Proteins in mouse macrophages infected with Cryptococcus neoformans (1 to 355 of 6405)

Mouse macrophages were infected in culture with Cryptococcus neoformans, an encapsulated yeast that causes pneumonia and meningitis in immunocompromised people and can survive inside macrophages. Whole-cell lysates contain both host and fungal proteins and were searched against both proteomes. The list combines several ratios of fungal cells to macrophages.

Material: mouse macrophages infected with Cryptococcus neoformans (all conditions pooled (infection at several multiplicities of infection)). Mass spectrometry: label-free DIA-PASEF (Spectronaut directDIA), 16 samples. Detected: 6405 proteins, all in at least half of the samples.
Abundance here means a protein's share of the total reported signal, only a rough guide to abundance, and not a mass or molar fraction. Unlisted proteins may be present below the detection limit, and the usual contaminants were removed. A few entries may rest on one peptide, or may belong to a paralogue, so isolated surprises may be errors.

H4c1: 2.8%; H2bc21/H2bc26/H2bu2: 2.1%; Eef1a1: 1.9%; Actb: 1.6%; Pkm: 1.5%; Hsp90ab1: 1.4%; H1-3: 1.4%; Eno1: 1.2%; Gapdh: 1.1%; Ptma: 1%; Ncl: 0.88%; Ppia: 0.85%; Cfl1: 0.78%; Prdx1: 0.73%; Vim: 0.72%; Hspa8: 0.72%; Rpl27a: 0.65%; Hspd1: 0.62%; H2bc7/H2bc14/H2bc3/…: 0.61%.
Atp5f1a: 0.57%; Eef2: 0.56%; Ldha: 0.55%; Rpl6: 0.52%; Pfn1: 0.52%; Ran: 0.5%; Lcp1: 0.48%; Mdh2: 0.48%; Rps25: 0.47%; Rps16: 0.45%; Rack1: 0.43%; Rps2: 0.42%; Rps6: 0.42%; Tuba1b: 0.42%; Hspe1: 0.42%; Rpl23a: 0.42%; H2ac4/H2ac6/H2ac7/…: 0.41%; Tubb4b: 0.41%; Aldoa: 0.4%.
Hsp90b1: 0.4%; Rpsa: 0.39%; Hsp90aa1: 0.38%; Mif: 0.36%; Fabp5: 0.35%; Hspa5: 0.35%; Pdia3: 0.35%; Rps8: 0.35%; H1-5: 0.35%; Rplp0: 0.35%; Rpl26: 0.34%; Lgals3: 0.33%; Pcbp1: 0.33%; Rps18: 0.33%; Rpl11: 0.32%; Hspa9: 0.32%; Psap: 0.32%; Eif4a1: 0.31%; Rpl7a: 0.31%.
Txn: 0.3%; H3-5/H3c1/H3c2/…: 0.29%; Tpi1: 0.29%; Rpl13: 0.28%; H1-4: 0.27%; CNC02520 from Cryptococcus neoformans: 0.27%; Rplp2: 0.27%; Phgdh: 0.27%; Tagln2: 0.26%; Rpl7: 0.26%; Pabpc1: 0.25%; Prdx6: 0.25%; Rpl27: 0.25%; Rpl22: 0.24%; Pcbp2: 0.24%; Hnrnpa2b1: 0.24%; Rps4x: 0.23%; Eef1d: 0.23%; Rpl35: 0.23%.
Slc25a5: 0.22%; Eno2: 0.22%; Calr: 0.22%; Rps21: 0.22%; Rps19: 0.22%; Rps3: 0.22%; Rpl13a: 0.21%; Atp5f1b: 0.2%; Rpl14: 0.2%; Fau: 0.19%; Mdh1: 0.19%; Hnrnpab: 0.19%; Ywhaz: 0.19%; Shmt2: 0.18%; Aldh2: 0.18%; Rps7: 0.18%; Rpl30: 0.18%; Arhgdia: 0.18%; Srm: 0.18%.
Nme2: 0.18%; Psat1: 0.18%; Capg: 0.17%; Tubb5: 0.17%; Rpl4: 0.17%; Rps27a: 0.17%; Ctsd: 0.17%; Rps12: 0.17%; Vdac2: 0.17%; Ahcy: 0.16%; Set: 0.16%; Cstb: 0.16%; Pgam1: 0.15%; Rab7a: 0.15%; Rpl3: 0.15%; Rpl18: 0.15%; Rpl18a: 0.15%; Atic: 0.15%; Rpl31: 0.15%.
Ddx5: 0.14%; Anxa5: 0.14%; Cct7: 0.13%; Hnrnpc: 0.13%; Cct6a: 0.13%; Rac1: 0.13%; Srsf3: 0.13%; Phb1: 0.13%; Srsf6: 0.13%; Hnrnpu: 0.13%; Hnrnpk: 0.13%; Erp29: 0.13%; Rpl15: 0.12%; Tcp1: 0.12%; Vcp: 0.12%; Rps11: 0.12%; Rplp1: 0.12%; Pa2g4: 0.12%; Uap1l1: 0.12%.
CNF02280 from Cryptococcus neoformans: 0.12%; Rpl36: 0.12%; Ywhab: 0.12%; Rpl9: 0.12%; Gdi2: 0.12%; Rdx: 0.12%; Slc25a3: 0.12%; Blvra: 0.11%; Pgd: 0.11%; TEF1 from Cryptococcus neoformans: 0.11%; Eef1g: 0.11%; Mtmr14: 0.11%; Rps13: 0.11%; Cltc: 0.11%; Cct8: 0.11%; Ddx21: 0.11%; Rpl10: 0.11%; CNE02890 from Cryptococcus neoformans: 0.11%; Ddx39b: 0.11%.
Prdx2: 0.11%; Hint1: 0.1%; Pgk1: 0.1%; Rpl24: 0.1%; Tkt: 0.1%; Fbl: 0.1%; Hnrnpm: 0.1%; Pebp1: 0.1%; Lmna: 0.1%; Arpc5: 0.099%; Myl6: 0.098%; Actr3: 0.098%; Rhoa: 0.098%; Lrrc59: 0.098%; Got2: 0.097%; Psma7: 0.097%; Rab6a: 0.096%; Snd1: 0.095%; Rps15a: 0.094%.
Rnh1: 0.093%; St13: 0.093%; Hic2: 0.093%; Anp32b: 0.093%; Rps3a: 0.093%; Rars1: 0.092%; Rps20: 0.091%; Coro1a: 0.089%; Ddx17: 0.088%; Hspa4: 0.088%; Cndp2: 0.088%; Cs: 0.087%; Rnpepl1: 0.087%; Ckb: 0.087%; Rps5: 0.086%; P4hb: 0.086%; Rps23: 0.083%; Adss2: 0.083%; G3bp1: 0.082%.
Arpc1b: 0.082%; Rap1a: 0.081%; Arpc2: 0.081%; Mybbp1a: 0.08%; Rpl17: 0.08%; Rpl12: 0.08%; G6pdx: 0.079%; Atp1a1: 0.079%; Atp5f1c: 0.078%; Hnrnph1: 0.078%; Cd68: 0.078%; Ywhag: 0.078%; Gnb2: 0.077%; Hnrnpa1: 0.077%; Flna: 0.077%; Stmn1: 0.076%; Ptbp1: 0.076%; Cct3: 0.076%; Aco2: 0.076%.
Wdr1: 0.075%; Ctsb: 0.075%; Ywhae: 0.075%; Rpl38: 0.073%; Fasn: 0.073%; Serbp1: 0.072%; Ruvbl1: 0.072%; Apex1: 0.072%; Rab11b: 0.072%; Srsf1: 0.071%; Ruvbl2: 0.071%; Hnrnpl: 0.07%; Snrpd3: 0.07%; Sars1: 0.07%; Atp5po: 0.069%; Hnrnpd: 0.069%; Ddx3x: 0.069%; Cacybp: 0.069%; Ptpn6: 0.069%.
Psma6: 0.069%; Rpl35a: 0.068%; Eif3c: 0.068%; Dhx9: 0.068%; Tubb2a: 0.068%; Tardbp: 0.066%; Hmgb1: 0.066%; Snu13: 0.065%; Glud1: 0.065%; Rbbp7: 0.065%; Stip1: 0.065%; Ranbp1: 0.064%; Rps10: 0.064%; Akr1a1: 0.064%; Gnai2: 0.064%; Uqcrc1: 0.063%; Canx: 0.063%; Nudt9: 0.063%; Ube2d3/Ube2d2: 0.063%.
Cap1: 0.063%; Sumo3: 0.063%; Gsto1: 0.062%; Snx2: 0.062%; Arpc4: 0.061%; Ppa1: 0.061%; Got1: 0.061%; CNB04090 from Cryptococcus neoformans: 0.061%; Clic1: 0.061%; Idh1: 0.061%; Eif2s3x: 0.061%; Rpl34: 0.061%; Fkbp4: 0.061%; Pak2: 0.06%; Ctss: 0.06%; Rcc2: 0.06%; Calm1/Calm2/Calm3: 0.06%; Atp5pd: 0.06%; Ssb: 0.059%.
Rps14: 0.059%; Eif1b: 0.059%; Suclg1: 0.059%; Atp1a3: 0.059%; Phb2: 0.058%; Capza2: 0.058%; Rpl21: 0.058%; Actn4: 0.058%; Aprt: 0.058%; Tln1: 0.057%; Nap1l1: 0.057%; Sfpq: 0.057%; Mthfd1l: 0.057%; Cct2: 0.057%; Eif4h: 0.056%; Nudc: 0.056%; Actr2: 0.056%; Ncf2: 0.056%; Ctsz: 0.056%.
Sh3bgrl3: 0.055%; Rpl23: 0.055%; Sarnp: 0.055%; Syncrip: 0.055%; Dut: 0.055%; Parp1: 0.054%; U2af2: 0.054%; Pgls: 0.054%; Rps9: 0.053%; Caprin1: 0.052%; Khsrp: 0.052%; Mbnl1: 0.051%; Esd: 0.051%; Cox4i1: 0.051%; Lmnb1: 0.051%; Isyna1: 0.051%; Nolc1: 0.051%; Hars1: 0.05%; Paics: 0.05%.
Anxa2: 0.05%; Gpi: 0.05%; Eif3b: 0.05%; Dars1: 0.049%; Hprt1: 0.049%; Ehd3: 0.049%; Rpl5: 0.049%; Psme1: 0.049%; Vdac1: 0.048%; Ddost: 0.048%; Rnpep: 0.048%; Asns: 0.048%; Rpn1: 0.048%; Vps35: 0.048%; Anxa4: 0.048%; CNN01680 from Cryptococcus neoformans: 0.047%; Psmb6: 0.047%; Slc3a2: 0.047%; Rsl1d1: 0.047%.
Rbmxl1: 0.047%; Cox5b: 0.047%; Ube2i: 0.046%; Eif5a: 0.046%; Psmb4: 0.046%; Hnrnpa3: 0.046%; Tmpo: 0.046%; Prps1: 0.046%; Pdia6: 0.046%; Idh3a: 0.046%; Tpm3: 0.045%; Nudt5: 0.045%; Rpl8: 0.045%; Acta2/Actg2: 0.045%; Srsf7: 0.044%; Eef1b: 0.044%; Fkbp1a: 0.044%; Dstn: 0.044%; Tfrc: 0.044%.
Akr1b1: 0.044%; Eif4a3: 0.043%; Adam32: 0.043%; Etf1: 0.043%; CNB03790 from Cryptococcus neoformans: 0.043%; Rpl37a: 0.043%; Gatm: 0.043%; Raly: 0.043%; Cnbp: 0.043%; Cct4: 0.043%; Coro1c: 0.043%; Cd44: 0.042%; Snx5: 0.042%.

Host histones, translation factors, glycolytic enzymes and chaperones lead the list, and the leukocyte actin-bundling protein plastin-2 ranks high, consistent with macrophages. Fungal proteins, such as a SEC31 coat protein, are a minority of identifications and sit well down the ranking.